# Gallus gallus A0A8V0Y1R2, Ribonucloprotein

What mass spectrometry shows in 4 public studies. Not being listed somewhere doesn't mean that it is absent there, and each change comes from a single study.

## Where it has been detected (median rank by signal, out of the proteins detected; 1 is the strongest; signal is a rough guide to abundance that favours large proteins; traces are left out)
brain: #490 of 6300 (1 study)
DT40 cells: #560 of 4100 (1 study)
liver: #1200 of 5300 (1 study)
embryonic fibroblasts: #1600 of 2300 (1 study)

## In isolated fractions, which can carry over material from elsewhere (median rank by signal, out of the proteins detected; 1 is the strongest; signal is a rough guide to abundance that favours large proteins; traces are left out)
DT40 cells, chromatin: #140 of 4200 (1 study)